**TGGT1_291600, gamma interferon inducible lysosomal thiol reductase (GILT) protein in Toxoplasma gondii [S7UPV3]**

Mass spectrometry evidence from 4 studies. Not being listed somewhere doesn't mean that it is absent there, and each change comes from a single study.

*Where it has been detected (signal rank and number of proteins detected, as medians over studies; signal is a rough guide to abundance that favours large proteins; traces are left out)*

- cultured cells; rank 1200 of 2600 (1 study)
- tachyzoites; rank 1700 of 4800 (2 studies, 1600 to 1800)

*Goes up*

- Toxoplasma gondii infection vs uninfected — cultured human cells — quantified only in infected (n=6)
- iron depletion (deferoxamine) vs control — Toxoplasma gondii GT1 tachyzoites purified from infected human foreskin fibroblast cultures — 1.7× (n=3)